## FeS assembly ATPase SufC (sufC), Staphylococcus aureus

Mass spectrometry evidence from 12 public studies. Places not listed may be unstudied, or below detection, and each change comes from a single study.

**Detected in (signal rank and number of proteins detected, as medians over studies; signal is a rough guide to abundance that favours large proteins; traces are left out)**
  cultured cells [no. 200 of 1300 (10 studies, middle half 160 to 250)]

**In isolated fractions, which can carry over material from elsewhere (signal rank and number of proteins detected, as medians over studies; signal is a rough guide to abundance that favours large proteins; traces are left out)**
  cultured cells, cell surface [no. 95 of 560 (1 study)]
  cultured cells, culture medium [no. 180 of 1400 (1 study)]

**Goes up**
  secreted proteins (TCA-precipitated culture supernatant) of Staphylococcus aureus USA300 LAC grown in TSB for 5 h; xdrA mutant vs wild type, mid-exponential phase (5 h): 2.6x (n=3)
  Staphylococcus aureus JE2 (MRSA) cultures grown on agar; growth on bovine serum vs growth on BHI: 1.7x (n=5)
  Staphylococcus aureus JE2 (MRSA) cultures grown on agar; growth in milk vs growth on BHI: 1.7x (n=5)

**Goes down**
  secreted proteins from Staphylococcus aureus USA300 LAC cultures grown in TSB; 6 h vs 3 h of growth: 2.1x (n=4)
  secreted proteins from Staphylococcus aureus USA300 LAC cultures grown in TSB; 16 h vs 3 h of growth: 2.6x (n=4)
  Staphylococcus aureus USA300 JE2 cultures in BHI broth; cefazolin (16 µg/mL) vs untreated: 1.7x (n=3)